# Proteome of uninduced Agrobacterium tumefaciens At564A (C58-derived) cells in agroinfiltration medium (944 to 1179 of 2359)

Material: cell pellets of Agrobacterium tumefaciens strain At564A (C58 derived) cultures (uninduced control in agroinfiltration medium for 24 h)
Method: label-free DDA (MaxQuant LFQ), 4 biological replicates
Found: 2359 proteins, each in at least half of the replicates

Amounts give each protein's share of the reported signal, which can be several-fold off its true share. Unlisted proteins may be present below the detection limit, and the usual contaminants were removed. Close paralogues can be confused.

Atu1473 (ATPase) [0.017%]
Atu3206 (Methyltransferase) [0.017%]
hutH (Histidine ammonia-lyase) [0.017%]
mvrA (Ferredoxin NADP+ reductase) [0.017%]
moxR (MoxR family protein) [0.017%]
Atu3510 (Amidohydrolase) [0.017%]
Atu1357 (Amino acid regulated cytosolic protein) [0.016%]
Atu1289 (ABC transporter, membrane spanning protein) [0.016%]
grx (Glutaredoxin) [0.016%]
fixN (Cytochrome-c oxidase, FixN chain) [0.016%]
Atu3294 (Transcriptional regulator, GntR family) [0.016%]
lpxC (UDP-3-O-acyl-N-acetylglucosamine deacetylase) [0.016%]
Atu0340 (SAM dependent methyltransferase) [0.016%]
bexD (Polysaccharide export protein) [0.016%]
maf1 (dTTP/UTP pyrophosphatase) [0.016%]
Atu1714 (Exonuclease III) [0.016%]
Atu1815 (HlyD family secretion protein) [0.016%]
Atu2113 (N-acetylmuramoyl-L-alanine amidase) [0.016%]
rsfS (Ribosomal silencing factor RsfS) [0.016%]
mrcA (Penicillin-binding protein 1a) [0.016%]
Atu3273 (HlyD family secretion protein) [0.016%]
ostA (LPS-assembly protein LptD) [0.016%]
Atu3718 (Thioesterase domain-containing protein) [0.016%]
Atu5381 (AcrB/AcrD/AcrF family protein) [0.016%, found in 3 of 4]
Atu2513 (Penicillin binding protein) [0.016%]
Atu3546 (DUF945 domain-containing protein) [0.016%]
Atu4435 (ABC transporter, nucleotide binding/ATPase protein (Oligopeptide)) [0.016%]
pyrF (Orotidine 5'-phosphate decarboxylase) [0.016%]
Atu4666 (HlyD family secretion protein) [0.016%]
Atu2431 (N-acetyltransferase domain-containing protein) [0.016%]
Atu0317 (MmcQ/YjbR family DNA-binding protein) [0.016%]
Atu3662 (DUF6892 domain-containing protein) [0.016%]
Atu0136 (Adenine deaminase) [0.016%]
nadE (Glutamine-dependent NAD(+) synthetase) [0.016%]
lpxD (UDP-3-O-acylglucosamine N-acyltransferase) [0.016%]
trmFO (Methylenetetrahydrofolate--tRNA-(uracil-5-)-methyltransferase TrmFO) [0.016%]
hflx (GTPase HflX) [0.016%]
Atu0953 (Stress-response A/B barrel domain-containing protein) [0.016%]
Atu1621 (AB hydrolase-1 domain-containing protein) [0.015%]
rpe (Ribulose-phosphate 3-epimerase) [0.015%]
dnaE (DNA-directed DNA polymerase) [0.015%]
Atu0730 (Lectin-like protein BA14k) [0.015%]
pdxH (Pyridoxine/pyridoxamine 5'-phosphate oxidase) [0.015%]
trpS (Tryptophan--tRNA ligase) [0.015%]
xdhB (Xanthine dehydrogenase C-terminal subunit) [0.015%]
Atu3966 (Oxidoreductase) [0.015%]
Atu4046 (ABC transporter, substrate binding protein (Glycine betaine)) [0.015%]
Atu3732 (Hemolysin) [0.015%]
ligA (DNA ligase) [0.015%]
Atu4764 (Acetyltransferase) [0.015%]
leuC (3-isopropylmalate dehydratase large subunit) [0.015%]
Atu0326 (dITP/XTP pyrophosphatase) [0.015%]
hisD (Histidinol dehydrogenase) [0.015%]
Atu2590 (Glycosyl transferase family 28 C-terminal domain-containing protein) [0.015%]
Atu0164 (Putative malate dehydrogenase) [0.015%]
Atu8147 (LysM domain-containing protein) [0.015%]
Atu0372 (AMP nucleosidase) [0.015%]
ihfA (Integration host factor subunit alpha) [0.015%]
pip (Proline iminopeptidase) [0.015%]
rsmA (Ribosomal RNA small subunit methyltransferase A) [0.015%]
yejA (Probable peptide-binding protein YejA) [0.015%]
Atu1700 (Lipoprotein) [0.015%]
iunH (Inosine-uridine preferring nucleoside hydrolase) [0.015%]
Atu0990 (NAD/NADP dependent oxidoreductase) [0.015%]
prmA (Ribosomal protein L11 methyltransferase) [0.015%]
Atu1985 (Two component response regulator) [0.015%]
Atu3671 (Siderophore biosynthesis protein) [0.015%]
allA (Ureidoglycolate lyase) [0.015%]
Atu2336 (L,D-TPase catalytic domain-containing protein) [0.015%]
iolD (Acetolactate synthase) [0.015%]
rfbD (dTDP-4-dehydrorhamnose reductase) [0.015%]
hmuT (ABC transporter, substrate binding protein (Hemin)) [0.015%]
Atu3695 (Uncharacterized protein) [0.015%]
mcpG (Chemotaxis methyl-accepting protein) [0.015%]
pcrA (DNA helicase) [0.014%]
Atu0485 (Dihydroorotate dehydrogenase) [0.014%]
Atu2015 (Aminotransferase) [0.014%]
petP (Transcriptional regulator, MarR family) [0.014%]
Atu2768 (Polyhydroxyalkanoate synthesis repressor PhaR) [0.014%]
Atu4608 (Glycosyltransferase 2-like domain-containing protein) [0.014%]
Atu1181 (HTH merR-type domain-containing protein) [0.014%]
pyrB (Aspartate carbamoyltransferase catalytic subunit) [0.014%]
Atu2454 (Iron-chelator utilization protein) [0.014%]
Atu2440 (Uncharacterized protein) [0.014%]
hemE (Uroporphyrinogen decarboxylase) [0.014%]
ureG (Urease accessory protein UreG) [0.014%]
Atu4351 (GAD-related domain-containing protein) [0.014%]
frcA (ABC transporter, nucleotide binding/ATPase protein (Sugar)) [0.014%]
Atu2380 (Globin) [0.014%]
mnmE (tRNA modification GTPase MnmE) [0.014%]
murD (UDP-N-acetylmuramoylalanine--D-glutamate ligase) [0.014%]
Atu0622 (Metallo-beta-lactamase superfamily protein) [0.014%]
Atu0535 (Phosphotyrosine protein phosphatase I domain-containing protein) [0.014%]
Atu2463 (DUF306 domain-containing protein) [0.014%]
avhB9 (Type IV secretion protein AvhB9) [0.014%]
hisF (Imidazole glycerol phosphate synthase subunit HisF) [0.014%]
Atu4256 (ABC transporter, nucleotide binding/ATPase protein (Oligopeptide)) [0.014%]
Atu4432 (ABC transporter, membrane spanning protein (Oligopeptide)) [0.014%]
Atu3616 (Uncharacterized protein) [0.014%]
betI (HTH-type transcriptional regulator BetI) [0.014%]
tyrC (Prephenate dehydrogenase) [0.014%]
glpK (Glycerol kinase) [0.014%]
lrp (Transcriptional regulator, AsnC family) [0.014%]
Atu3371 (Putative ribose/galactose/methyl galactoside import ATP-binding protein 2) [0.014%]
ispB (Octaprenyl-diphosphate synthase) [0.014%]
tolR (TolR protein) [0.014%]
thrB (Homoserine kinase) [0.014%]
Atu1914 (ATPase, AAA family protein) [0.014%]
Atu2186 (Transcriptional regulator, LysR family) [0.014%]
ruvB (Holliday junction branch migration complex subunit RuvB) [0.014%]
Atu0202 (ABC transporter, substrate binding protein (Iron)) [0.014%]
Atu2425 (ABC transporter, nucleotide binding/ATPase protein) [0.014%]
Atu3759 (SMc04008-like domain-containing protein) [0.014%]
ntrB (Two component sensor kinase) [0.014%]
fbcC (Cytochrome c1) [0.014%]
Atu2716 (ABC transporter, nucleotide binding/ATPase protein) [0.014%]
hisH (Imidazole glycerol phosphate synthase subunit HisH) [0.014%]
Atu1775 (Polyketide biosynthesis associated protein) [0.014%]
Atu2392 (HlyD family secretion protein) [0.014%]
pgsA (Phosphatidylglycerophosphate synthase) [0.014%]
Atu0276 (ArsC family reductase) [0.014%]
Atu3687 (TonB-dependent receptor) [0.014%]
sdaA (L-serine dehydratase) [0.014%]
Atu3833 (Uncharacterized protein) [0.013%]
atsC (Short chain dehydrogenase dehydrogenases) [0.013%]
Atu1192 (Transcriptional regulator, MarR family) [0.013%]
avhB8 (Type IV secretion protein AvhB8) [0.013%]
radA (DNA repair protein RadA) [0.013%]
Atu1018 (Uncharacterized protein) [0.013%]
Atu2156 (Mannose-6-phosphate isomerase) [0.013%]
ung (Uracil-DNA glycosylase) [0.013%]
Atu2597 (Short-chain dehydrogenase) [0.013%]
mutS (DNA mismatch repair protein MutS) [0.013%]
hpt (Hypoxanthine phosphoribosyltransferase) [0.013%]
Atu2750 (DNA polymerase III subunit delta) [0.013%]
deoC (Deoxyribose-phosphate aldolase) [0.013%]
def (Peptide deformylase) [0.013%]
acd (Acyl-CoA dehydrogenase) [0.013%]
Atu1328 (Glycosyl hydrolase family 5) [0.013%]
Atu1846 (Lipoprotein) [0.013%]
plsY (Glycerol-3-phosphate acyltransferase) [0.013%]
Atu4376 (Xylose isomerase-like TIM barrel domain-containing protein) [0.013%]
Atu3768 (Homospermidine synthase) [0.013%]
Atu2131 (Beta-lactamase hydrolase-like protein phosphatase-like domain-containing protein) [0.013%]
fdx (Ferrodoxin) [0.013%]
Atu0479 (ABC transporter, substrate binding protein (Amino acid)) [0.013%]
Atu3780 (DUF459 domain-containing protein) [0.013%, found in 3 of 4]
Atu1333 (Outer membrane protein) [0.013%]
dac (Penicillin binding protein) [0.013%]
kgtP (MFS permease) [0.013%]
miaB (tRNA-2-methylthio-N(6)-dimethylallyladenosine synthase) [0.013%]
Atu4349 (DUF4123 domain-containing protein) [0.013%]
Atu3677 (Polyketide synthase, siderophore biosynthesis protein) [0.013%]
clpS1 (ATP-dependent Clp protease adapter protein ClpS 1) [0.013%]
Atu2169 (Glutamyl-tRNA amidotransferase) [0.013%]
Atu1875 (Carbohydrate kinase) [0.013%]
Atu1592 (PAS fold-4 domain-containing protein) [0.013%]
papS (Poly(A) polymerase) [0.013%]
kpsF (Capsule expression protein) [0.013%]
ptsI (Phosphoenolpyruvate-protein phosphotransferase) [0.013%]
fmt (Methionyl-tRNA formyltransferase) [0.013%]
sppA (Proteinase IV) [0.013%]
murF (UDP-N-acetylmuramoyl-tripeptide--D-alanyl-D-alanine ligase) [0.013%]
Atu5239 (Transcriptional regulator, LacI family) [0.013%]
Atu4401 (ABC transporter substrate-binding protein) [0.013%]
msrB (Peptide methionine sulfoxide reductase MsrB) [0.013%]
Atu1820 (MIP18 family-like domain-containing protein) [0.013%]
kdsB (3-deoxy-manno-octulosonate cytidylyltransferase) [0.013%]
ppx (Exopolyphosphatase) [0.013%]
cheA (Chemotaxis protein histidine kinase) [0.013%]
nrdF (Ribonucleoside-diphosphate reductase subunit beta) [0.013%]
Atu3210 (Putative ftsk cell division protein) [0.013%]
Atu3164 (Galactitol 2-dehydrogenase) [0.013%]
Atu1545 (Heparan-alpha-glucosaminide N-acetyltransferase catalytic domain-containing protein) [0.013%]
Atu0436 (DNA helicase) [0.012%]
Atu1271 (CENP-V/GFA domain-containing protein) [0.012%]
Atu0736 (Hemolysin) [0.012%]
Atu0777 (Stress-response A/B barrel domain-containing protein) [0.012%]
Atu0293 (Glutathione S-transferase) [0.012%]
Atu3753 (DUF465 domain-containing protein) [0.012%]
Atu2404 (CENP-V/GFA domain-containing protein) [0.012%]
gltD (Glutamate synthase, small subunit) [0.012%]
Atu0995 (Pentapeptide repeat-containing protein) [0.012%]
pyrD (Dihydroorotate dehydrogenase (quinone)) [0.012%]
Atu3260 (ABC transporter, substrate binding protein) [0.012%]
lasT (tRNA (cytidine/uridine-2-O-)-methyltransferase TrmJ) [0.012%]
kdpB (Potassium-transporting ATPase ATP-binding subunit) [0.012%]
Atu0120 (DUF924 domain-containing protein) [0.012%]
Atu2257 (Glutamine amidotransferase domain-containing protein) [0.012%]
ydiU (Protein nucleotidyltransferase YdiU) [0.012%]
Atu2242 (ABC transporter, nucleotide binding/ATPase protein) [0.012%]
Atu5474 (2-hydroxyacid dehydrogenase) [0.012%]
Atu1648 (Mandelate racemase/muconate lactonizing enzyme family protein) [0.012%]
era (GTPase Era) [0.012%]
cycH (CycH protein) [0.012%]
Atu0502 (Acetyl-CoA acetyltransferase) [0.012%]
dapF (Diaminopimelate epimerase) [0.012%]
pncA (Pyrazinamidase/nicotinamidase) [0.012%]
Atu0752 (Winged helix-turn-helix domain-containing protein) [0.012%]
Atu1729 (Putative molybdenum cofactor biosynthesis protein) [0.012%]
Atu3357 (ABC transporter, substrate binding protein (Amino acid)) [0.012%]
cyc (Cytochrome P450) [0.012%]
cobG (Cobalamin biosynthesis associated protein) [0.012%]
Atu1842 (Alpha/beta hydrolase) [0.012%]
trxB (Thioredoxin reductase) [0.012%]
Atu1441 (Coenzyme Q-binding protein COQ10 START domain-containing protein) [0.012%]
glgB (1,4-alpha-glucan branching enzyme GlgB) [0.012%]
Atu2241 (ABC transporter, nucleotide binding/ATPase protein) [0.012%]
recN (DNA repair protein RecN) [0.012%]
Atu2080 (Acetyltransferase) [0.012%]
betA (Oxygen-dependent choline dehydrogenase) [0.012%]
Atu0499 (Peptidoglycan binding-like domain-containing protein) [0.012%]
rsmJ (Ribosomal RNA small subunit methyltransferase J) [0.011%]
attC (ABC transporter, substrate binding protein (Mannopine)) [0.011%]
Atu2719 (Aldose 1-epimerase) [0.011%]
surf1 (SURF1-like protein) [0.011%]
hemA (5-aminolevulinate synthase) [0.011%]
aarF (Probable protein kinase UbiB) [0.011%]
ubiH (2-octaprenyl-6-methoxyphenol hydroxylase) [0.011%]
Atu0075 (N-acetyltransferase domain-containing protein) [0.011%]
aroA (3-phosphoshikimate 1-carboxyvinyltransferase) [0.011%]
rlmJ (Ribosomal RNA large subunit methyltransferase J) [0.011%]
amiA (N-acetylmuramoyl-L-alanine amidase) [0.011%]
acsA (Acetyl-coenzyme A synthetase) [0.011%]
Atu2680 (ABC transporter, nucleotide binding/ATPase protein) [0.011%]
kefB (Glutathione-regulated potassium-efflux system protein) [0.011%]
Atu2676 (Putative pterin-4-alpha-carbinolamine dehydratase) [0.011%]
Atu2141 (HTH cro/C1-type domain-containing protein) [0.011%]
Atu0466 (DUF4258 domain-containing protein) [0.011%]
hutI (Imidazolonepropionase) [0.011%]
Atu3513 (Methyltransferase) [0.011%]
Atu2279 (ABC transporter, nucleotide binding/ATPase protein (Proline/glycine betaine)) [0.011%]
Atu0300 (Methyltransferase) [0.011%]
Atu3569 (Uncharacterized protein) [0.011%]
hemB (Delta-aminolevulinic acid dehydratase) [0.011%]
ordL (Oxidoreductase) [0.011%]